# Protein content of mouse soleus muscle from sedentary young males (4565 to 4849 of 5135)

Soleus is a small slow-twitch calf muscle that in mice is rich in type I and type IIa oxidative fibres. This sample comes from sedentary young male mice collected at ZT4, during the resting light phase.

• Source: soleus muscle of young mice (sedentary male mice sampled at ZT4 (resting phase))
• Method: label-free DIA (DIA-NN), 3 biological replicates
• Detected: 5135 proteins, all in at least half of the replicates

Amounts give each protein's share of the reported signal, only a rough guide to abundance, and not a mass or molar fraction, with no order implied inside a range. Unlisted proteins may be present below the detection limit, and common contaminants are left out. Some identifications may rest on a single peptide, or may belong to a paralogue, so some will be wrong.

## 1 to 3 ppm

| gene name | name |
| --- | --- |
| 1810009N02Rik | Uncharacterized protein |
| Abca5 | Cholesterol transporter ABCA5 |
| Abr | Active breakpoint cluster region-related protein |
| Acbd6 | Acyl-CoA-binding domain-containing protein 6 |
| Adam9 | Disintegrin and metalloproteinase domain-containing protein 9 |
| Adgrf5 | Adhesion G protein-coupled receptor F5 |
| Anks1a | Ankyrin repeat and SAM domain-containing protein 1A |
| Ano8 | Anoctamin-8 |
| Anxa8 | Annexin A8 |
| Asb13 | Ankyrin repeat and SOCS box protein 13 |
| Asb4 | Ankyrin repeat and SOCS box protein 4 |
| B4gat1 | Beta-1,4-glucuronyltransferase 1 |
| Bche | Cholinesterase |
| Bltp3a | Bridge-like lipid transfer protein family member 3A |
| Bod1l | Biorientation of chromosomes in cell division protein 1-like 1 |
| Borcs8 | BLOC-1-related complex subunit 8 |
| C2cd5 | C2 domain-containing protein 5 |
| Cadm4 | Cell adhesion molecule 4 |
| Ccdc6 | Coiled-coil domain-containing protein 6 |
| Ccdc9 | Coiled-coil domain-containing protein 9 |
| Ccnyl1 | Cyclin-Y-like protein 1 |
| Cdc73 | Parafibromin |
| Cep85 | Centrosomal protein of 85 kDa |
| Cfp | Properdin |
| Clec2d | C-type lectin domain family 2 member D |
| Col28a1 | Collagen alpha-1(XXVIII) chain |
| Colec12 | Collectin-12 |
| Coro2b | Coronin-2B |
| Cox11 | Cytochrome c oxidase assembly protein COX11, mitochondrial |
| Cpn1 | Carboxypeptidase N catalytic chain |
| Creb1 | Cyclic AMP-responsive element-binding protein 1 |
| Crlf3 | Cytokine receptor-like factor 3 |
| Csf1r | Macrophage colony-stimulating factor 1 receptor |
| Cstf3 | Cleavage stimulation factor subunit 3 |
| Cwc27 | Spliceosome-associated protein CWC27 homolog |
| Cyp2f2 | Cytochrome P450 2F2 |
| Cystm1 | Cysteine-rich and transmembrane domain-containing protein 1 |
| Ddrgk1 | DDRGK domain-containing protein 1 |
| Ddx50 | ATP-dependent RNA helicase DDX50 |
| Dhx32 | Putative pre-mRNA-splicing factor ATP-dependent RNA helicase DHX32 |
| Dnajc16 | DnaJ homolog subfamily C member 16 |
| Ebf1 | Transcription factor COE1 |
| Efnb1 | Ephrin-B1 |
| Efr3b | Protein EFR3 homolog B |
| Eif4ebp1 | Eukaryotic translation initiation factor 4E-binding protein 1 |
| Engase | Cytosolic endo-beta-N-acetylglucosaminidase |
| Entpd5 | Ectonucleoside triphosphate diphosphohydrolase 5 |
| Erh | Enhancer of rudimentary homolog |
| F11r | Junctional adhesion molecule A |
| Fam20b | Glycosaminoglycan xylosylkinase |
| Fam240a | Family with sequence similarity 240 member A |
| Fam241a | Uncharacterized protein FAM241A |
| Fbxw5 | F-box/WD repeat-containing protein 5 |
| gag | human endogenous retrovirus K endopeptidase |
| Gas1 | Growth arrest-specific protein 1 |
| Ggcx | Vitamin K-dependent gamma-carboxylase |
| Glt28d2 | UDP-N-acetylglucosamine transferase subunit ALG13 |
| Gsdmd | Gasdermin-D |
| Gstm6 | Glutathione S-transferase Mu 6 |
| Gtpbp8 | GTP-binding protein 8 |
| Gucy1a2 | Guanylate cyclase soluble subunit alpha-2 |
| Gypc | Glycophorin-C |
| Hlcs | Biotin--protein ligase |
| Hspa13 | Heat shock 70 kDa protein 13 |
| Igtp | Immunity-related GTPase family M protein 3 |
| Il6st | Interleukin-6 receptor subunit beta |
| Ipo13 | Importin-13 |
| Iqsec1 | IQ motif and SEC7 domain-containing protein 1 |
| Irs1 | Insulin receptor substrate 1 |
| Kalrn | Kalirin |
| Kif21a | Kinesin-like protein KIF21A |
| Lifr | Leukemia inhibitory factor receptor |
| Llgl1 | Lethal(2) giant larvae protein homolog 1 |
| Lpar1 | Lysophosphatidic acid receptor 1 |
| Lrrn4cl | LRRN4 C-terminal-like protein |
| Lsm14b | LSM family member 14B |
| Lyve1 | Lymphatic vessel endothelial hyaluronic acid receptor 1 |
| Mad1l1 | Mitotic spindle assembly checkpoint protein MAD1 |
| Mag | Myelin-associated glycoprotein |
| Map2k7 | Dual specificity mitogen-activated protein kinase kinase 7 |
| Mcl1 | Induced myeloid leukemia cell differentiation protein Mcl-1 homolog |
| Mettl22 | Methyltransferase-like protein 22 |
| Micu3 | Calcium uptake protein 3, mitochondrial |
| Morf4l1 | Mortality factor 4-like protein 1 |
| Mrm2 | rRNA methyltransferase 2, mitochondrial |
| Mrm3 | rRNA methyltransferase 3, mitochondrial |
| Mtfr1 | Mitochondrial fission regulator 1 |
| Mtmr9 | Myotubularin-related protein 9 |
| Nasp | Nuclear autoantigenic sperm protein |
| Nckipsd | NCK-interacting protein with SH3 domain |
| Nfkb2 | Nuclear factor NF-kappa-B p100 subunit |
| Nhlrc1 | E3 ubiquitin-protein ligase NHLRC1 |
| Nhlrc3 | NHL repeat-containing protein 3 |
| Nop2 | Nucleolar protein 1 |
| Nsun4 | 5-cytosine rRNA methyltransferase NSUN4 |
| Nt5m | 5'(3')-deoxyribonucleotidase, mitochondrial |
| Nudt15 | Nucleotide triphosphate diphosphatase NUDT15 |
| Numb | Protein numb homolog |
| Nxf1 | Nuclear RNA export factor 1 |
| Oard1 | ADP-ribose glycohydrolase OARD1 |
| Olfml3 | Olfactomedin-like protein 3 |
| Pafah1b3 | Platelet-activating factor acetylhydrolase IB subunit alpha1 |
| Pank1 | Pantothenate kinase 1 |
| Patl1 | Protein PAT1 homolog 1 |
| Pdss2 | All trans-polyprenyl-diphosphate synthase PDSS2 |
| Pelp1 | Proline-, glutamic acid- and leucine-rich protein 1 |
| Pet100 | Protein PET100 homolog, mitochondrial |
| Pip4p1 | Type 1 phosphatidylinositol 4,5-bisphosphate 4-phosphatase |
| Pja2 | E3 ubiquitin-protein ligase Praja-2 |
| Pkig | cAMP-dependent protein kinase inhibitor gamma |
| Pltp | Phospholipid transfer protein |
| Plxdc1 | Plexin domain-containing protein 1 |
| Pnpla2 | Patatin-like phospholipase domain-containing protein 2 |
| Poldip3 | Polymerase delta-interacting protein 3 |
| Polr2f | DNA-directed RNA polymerases I, II, and III subunit RPABC2 |
| Ppl | Periplakin |
| Ppp1r8 | Nuclear inhibitor of protein phosphatase 1 |
| Ppp4r3a | Serine/threonine-protein phosphatase 4 regulatory subunit 3A |
| Prkd2 | Serine/threonine-protein kinase D2 |
| Prp4k | Serine/threonine-protein kinase PRP4 homolog |
| Ptdss2 | Phosphatidylserine synthase 2 |
| Ptpn21 | Tyrosine-protein phosphatase non-receptor type 21 |
| Q61933 | Myosin heavy chain |
| Rab9a | Ras-related protein Rab-9A |
| Rabgef1 | Rab5 GDP/GTP exchange factor |
| Ralgapb | Ral GTPase-activating protein subunit beta |
| Rbfox2 | RNA binding protein fox-1 homolog 2 |
| Rbm42 | RNA-binding protein 42 |
| Rbms2 | RNA-binding motif, single-stranded-interacting protein 2 |
| Riox2 | Ribosomal oxygenase 2 |
| Rmdn3 | Regulator of microtubule dynamics protein 3 |
| Rps6kb1 | Ribosomal protein S6 kinase beta-1 |
| Rtf1 | RNA polymerase-associated protein RTF1 homolog |
| Saal1 | Protein SAAL1 |
| Sec23b | Protein transport protein Sec23B |
| Selenos | Selenoprotein S |
| Sema7a | Semaphorin-7A |
| Sil1 | Nucleotide exchange factor SIL1 |
| Slc25a26 | Mitochondrial S-adenosylmethionine carrier protein |
| Slc43a2 | Large neutral amino acids transporter small subunit 4 |
| Smarca4 | SWI/SNF-related matrix-associated actin-dependent regulator of chromatin subfamily A member 4 |
| Smcr8 | Guanine nucleotide exchange protein SMCR8 |
| Smpd1 | Sphingomyelin phosphodiesterase |
| Snx17 | Sorting nexin-17 |
| Sorl1 | Sortilin-related receptor |
| Stn1 | CST complex subunit STN1 |
| Stx16 | Syntaxin-16 |
| Stx5 | Syntaxin-5 |
| Swi5 | DNA repair protein SWI5 homolog |
| Tbc1d13 | TBC1 domain family member 13 |
| Tbc1d7 | TBC1 domain family member 7 |
| Tcp11l2 | T-complex protein 11-like protein 2 |
| Tgfbrap1 | Transforming growth factor-beta receptor-associated protein 1 |
| Timp3 | Metalloproteinase inhibitor 3 |
| Tmbim1 | Protein lifeguard 3 |
| Tmem120a | Transmembrane protein 120A |
| Tmem259 | Membralin |
| Tmem263 | Transmembrane protein 263 |
| Tmem87a | Transmembrane protein 87A |
| Tmem88 | Transmembrane protein 88 |
| Tmod2 | Tropomodulin-2 |
| Tmtc3 | Protein O-mannosyl-transferase TMTC3 |
| Tom1l1 | TOM1-like protein 1 |
| Tor3a | Torsin-3A |
| Tpm3-rs7 | Tropomyosin 3, related sequence 7 |
| Tra2a | Transformer-2 protein homolog alpha |
| Trak2 | Trafficking kinesin-binding protein 2 |
| Trim3 | Tripartite motif-containing protein 3 |
| Tspan15 | Tetraspanin-15 |
| Tubgcp3 | Gamma-tubulin complex component 3 |
| Umad1 | UMAP1-MVP12 associated (UMA) domain containing 1 |
| Urm1 | Ubiquitin-related modifier 1 |
| Usp28 | Ubiquitin carboxyl-terminal hydrolase 28 |
| Usp46/Usp12 | Ubiquitin carboxyl-terminal hydrolase 46 |
| Washc1 | WASH complex subunit 1 |
| Yif1a | Protein YIF1A |
| Yrdc | Threonylcarbamoyl-AMP synthase |
| Zfp185 | Zinc finger protein 185 |
| Zfyve1 | Zinc finger FYVE domain-containing protein 1 |
| Znf22 | Zinc finger protein 22 |

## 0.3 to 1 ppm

| gene | protein |
| --- | --- |
| Abhd18 | Protein ABHD18 |
| Acap2 | Arf-GAP with coiled-coil, ANK repeat and PH domain-containing protein 2 |
| Afap1l1 | Actin filament-associated protein 1-like 1 |
| Akap8 | A-kinase anchor protein 8 |
| Anapc13 | Anaphase-promoting complex subunit 13 |
| Angptl2 | Angiopoietin-related protein 2 |
| Ankh | Mineralization regulator ANKH |
| Birc2 | Baculoviral IAP repeat-containing protein 2 |
| Bmp2k | BMP-2-inducible protein kinase |
| C4bpa | C4b-binding protein |
| Ca8 | Carbonic anhydrase-related protein |
| Calcrl | Calcitonin gene-related peptide type 1 receptor |
| Cmklr1 | Chemerin-like receptor 1 |
| Cox10 | Protoheme IX farnesyltransferase, mitochondrial |
| Cpne2 | Copine-2 |
| Csrp2 | Cysteine and glycine-rich protein 2 |
| Ctbs | Di-N-acetylchitobiase |
| Dgke | Diacylglycerol kinase epsilon |
| Dnajc1 | DnaJ homolog subfamily C member 1 |
| Dnajc15 | DnaJ homolog subfamily C member 15 |
| Dus3l | tRNA-dihydrouridine(47) synthase [NAD(P)(+)] |
| Eipr1 | EARP and GARP complex-interacting protein 1 |
| Epb41l3 | Band 4.1-like protein 3 |
| Extl1 | Exostosin-like 1 |
| Fam185a | Protein FAM185A |
| Fen1 | Flap endonuclease 1 |
| Fgf2 | Fibroblast growth factor 2 |
| Fhip1b | FHF complex subunit HOOK-interacting protein 1B |
| Gga3 | ADP-ribosylation factor-binding protein GGA3 |
| Glb1 | Beta-galactosidase |
| Gnl3 | Guanine nucleotide-binding protein-like 3 |
| Golga7 | Golgin subfamily A member 7 |
| Gpr180 | Integral membrane protein GPR180 |
| Gtf2a2 | Transcription initiation factor IIA gamma chain |
| Hdac4 | Histone deacetylase 4 |
| Ints11 | Integrator complex subunit 11 |
| Ipo11 | Importin-11 |
| Jpt2 | Jupiter microtubule associated homolog 2 |
| Kctd12b | Potassium channel tetramerisation domain containing 12b |
| Klhl21 | Kelch-like protein 21 |
| Lrch3 | DISP complex protein LRCH3 |
| Lrrc14 | Leucine-rich repeat-containing protein 14 |
| Mark3 | MAP/microtubule affinity-regulating kinase 3 |
| Mcmbp | Mini-chromosome maintenance complex-binding protein |
| Mcrip2 | MAPK regulated corepressor interacting protein 2 |
| Mif4gd | MIF4G domain-containing protein |
| Mrto4 | mRNA turnover protein 4 homolog |
| Mtfmt | Methionyl-tRNA formyltransferase, mitochondrial |
| Mto1 | 5-taurinomethyluridine-[tRNA] synthase subunit MTO1, mitochondrial |
| Necap2 | Adaptin ear-binding coat-associated protein 2 |
| Nelfb | Negative elongation factor B |
| Nme6 | Nucleoside diphosphate kinase 6 |
| Nop10 | H/ACA ribonucleoprotein complex subunit 3 |
| Nudt18 | 8-oxo-dGDP phosphatase NUDT18 |
| P33monox | Putative monooxygenase p33MONOX |
| P4ha2 | Prolyl 4-hydroxylase subunit alpha-2 |
| Pak1ip1 | p21-activated protein kinase-interacting protein 1 |
| Parp12 | Protein mono-ADP-ribosyltransferase PARP12 |
| Parp9 | Protein mono-ADP-ribosyltransferase PARP9 |
| Pbld2 | Phenazine biosynthesis-like domain-containing protein 2 |
| Pcmtd2 | Protein-L-isoaspartate O-methyltransferase domain-containing protein 2 |
| Pdcd11 | Protein RRP5 homolog |
| Pgghg | Protein-glucosylgalactosylhydroxylysine glucosidase |
| Pip5k1c | Phosphatidylinositol 4-phosphate 5-kinase type-1 gamma |
| Plekha2 | Pleckstrin homology domain-containing family A member 2 |
| Plekhf2 | Pleckstrin homology domain-containing family F member 2 |
| Plp1 | Myelin proteolipid protein |
| Plxnd1 | Plexin-D1 |
| Praf2 | PRA1 family protein 2 |
| Prcp | Lysosomal Pro-X carboxypeptidase |
| Prorp | Mitochondrial ribonuclease P catalytic subunit |
| Ptpn9 | Tyrosine-protein phosphatase non-receptor type 9 |
| Pus10 | tRNA pseudouridine synthase Pus10 |
| Ralgapa1 | Ral GTPase activating protein, alpha subunit 1 |
| Rbks | Ribokinase |
| Rbm22 | Pre-mRNA-splicing factor RBM22 |
| Rbsn | Rabenosyn-5 |
| Rcbtb1 | RCC1 and BTB domain-containing protein 1 |
| Rftn1 | Raftlin |
| Rgl2 | Ral guanine nucleotide dissociation stimulator-like 2 |
| Rgs10 | Regulator of G-protein signaling 10 |
| Ring1 | E3 ubiquitin-protein ligase RING1 |
| Rpp30 | Ribonuclease P protein subunit p30 |
| Rrp12 | RRP12-like protein |
| Rxrb | Retinoic acid receptor RXR-beta |
| Saysd1 | SAYSvFN domain-containing protein 1 |
| Scarb1 | Scavenger receptor class B member 1 |
| Serf2 | Small EDRK-rich factor 2 |
| Sergef | Secretion-regulating guanine nucleotide exchange factor |
| Slc25a16 | Solute carrier family 25 member 16 |
| Slc43a1 | Large neutral amino acids transporter small subunit 3 |
| Smg9 | Nonsense-mediated mRNA decay factor SMG9 |
| Sts | Steryl-sulfatase |
| Sympk | Symplekin |
| Syn2 | Synapsin-2 |
| Telo2 | Telomere length regulation protein TEL2 homolog |
| Tgfbr3 | Transforming growth factor beta receptor type 3 |
| Thbs3 | Thrombospondin-3 |
| Thoc7 | THO complex subunit 7 homolog |
| Tradd | Tumor necrosis factor receptor type 1-associated DEATH domain protein |
| Ttc27 | Tetratricopeptide repeat protein 27 |
| Ttl | Tubulin--tyrosine ligase |
| Ubfd1 | Ubiquitin domain-containing protein UBFD1 |
| Vti1a | Vesicle transport through interaction with t-SNAREs homolog 1A |
| Wipf1 | WAS/WASL-interacting protein family member 1 |